**Cavia porcellus AHCYL2 – Adenosylhomocysteinase like 2**

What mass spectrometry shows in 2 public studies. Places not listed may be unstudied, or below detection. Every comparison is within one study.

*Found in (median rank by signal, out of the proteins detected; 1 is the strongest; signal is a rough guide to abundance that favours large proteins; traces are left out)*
• sclera — #340 of 6100 (1 study)
• retina — #1100 of 6600 (1 study)
• choroid — #1200 of 6700 (1 study)

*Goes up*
• left ventricle free wall of guinea pig hearts | aortic constriction plus isoproterenol heart failure vs sham control | 1.4× (n=4)